Title: Saccharomyces cerevisiae SOL1 6-phosphogluconolactonase-like protein 1

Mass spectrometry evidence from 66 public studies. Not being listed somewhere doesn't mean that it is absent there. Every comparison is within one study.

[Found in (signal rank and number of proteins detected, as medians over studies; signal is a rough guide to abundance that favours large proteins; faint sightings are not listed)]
cultured cells [no. 1400 of 3400 (60 studies, middle half 1000 to 1800)]
meiotic cells [no. 1400 of 2600 (1 study)]

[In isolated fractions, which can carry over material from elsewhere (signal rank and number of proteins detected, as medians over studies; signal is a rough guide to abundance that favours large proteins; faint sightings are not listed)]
cultured cells, soluble fraction [no. 790 of 2700 (1 study)]

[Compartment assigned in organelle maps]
cytosol [yeast cells]

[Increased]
tunicamycin (4 h) vs untreated [wild-type Saccharomyces cerevisiae cells grown in SCD medium]: 1.9x (n=4)
37 °C for 30 min vs 25 °C [soluble fraction of Saccharomyces cerevisiae cultures]: 2.1x (n=6)
42 °C for 30 min vs 25 °C [soluble fraction of Saccharomyces cerevisiae cultures]: 2.2x (n=6)
37 °C for 30 min then recovery at 25 °C vs 25 °C [soluble fraction of Saccharomyces cerevisiae cultures]: 2.3x (n=3)
37 °C for 60 min vs 25 °C, Hsf1-depleted Msn2/4-deleted cells [Saccharomyces cerevisiae cells]: 2.7x (n=3)
10 h vs 0 h in sporulation medium [diploid SK1 budding yeast cells]: 2.1x (n=3)
heat stress (39 C) vs unstressed, supernatant fraction [high-speed sedimentation fractions of cross-linked lysate of Saccharomyces cerevisiae cells expressing Myc-tagged Tpk3]: 2x (n=3)
2 h glycerol at 37°C vs glucose, wild type [Saccharomyces cerevisiae BY4741 cells]: 1.7x (n=4)
desiccated and rehydrated soluble fraction vs total lysate [clarified lysate of Saccharomyces cerevisiae BY4742 cells from log-phase culture]: 1.5x (n=3)
8 mM DTT (2 h) vs untreated [whole-cell homogenate of Saccharomyces cerevisiae (strain SSY122) cells grown in SCD medium]: 1.9x (n=3)
ethanol vs glucose as carbon source, wild type [Saccharomyces cerevisiae cells]: 1.8x (n=4)

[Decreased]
2 h recovery vs YPE growth, wild type [Saccharomyces cerevisiae cells]: 1.6x (n=3)
tif51A-3 eIF5A mutant vs wild-type, both at 25°C [Saccharomyces cerevisiae BY4741 cells grown in YPD]: 3.6x (n=3)
atg13 pho81 double deletion vs wild type, both under nitrogen starvation [Saccharomyces cerevisiae W303-derived yeast cells]: 1.5x (n=3)

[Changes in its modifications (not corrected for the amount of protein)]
S45 phosphorylation (P50278): nitrogen starvation vs exponential growth, wild type [Saccharomyces cerevisiae wild-type cells grown in synthetic dextrose complete medium]: 2.2x lower (n=6)
S65 phosphorylation (P50278): rapamycin for 1 h vs untreated, in npr1 deletion cells [Saccharomyces cerevisiae cells grown in synthetic dextrose complete medium]: 1.6x higher (n=3)
S68 phosphorylation (P50278): nitrogen starvation vs exponential growth, wild type [Saccharomyces cerevisiae wild-type cells grown in synthetic dextrose complete medium]: 2.1x higher (n=6)
S72 phosphorylation (P50278): rapamycin for 1 h vs untreated, in npr1 deletion cells [Saccharomyces cerevisiae cells grown in synthetic dextrose complete medium]: 1.6x higher (n=3)
T320 phosphorylation (P50278): PKA inhibitor vs untreated, in exponential growth [Saccharomyces cerevisiae cells grown in SD medium]: 2x higher (n=3)
T320 phosphorylation (P50278): 8 days of starvation vs exponential growth, both untreated [Saccharomyces cerevisiae cells grown in SD medium]: 2.4x higher (n=3)
T320 phosphorylation (P50278): heat shock vs exponential growth, both untreated [Saccharomyces cerevisiae cells grown in SD medium]: 2.6x higher (n=3)